## Macaca fascicularis STX7 (Syntaxin 7)

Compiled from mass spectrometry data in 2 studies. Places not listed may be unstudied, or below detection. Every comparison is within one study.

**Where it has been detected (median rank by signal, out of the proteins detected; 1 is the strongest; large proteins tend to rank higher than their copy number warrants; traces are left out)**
• cerebral cortex | rank 1200 of 5300 (1 study)
• spinal cord | rank 2200 of 5200 (1 study)

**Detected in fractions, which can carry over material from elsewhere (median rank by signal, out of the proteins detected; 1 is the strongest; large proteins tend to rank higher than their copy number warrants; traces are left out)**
• cerebral cortex, synaptosomes | rank 850 of 7900 (1 study)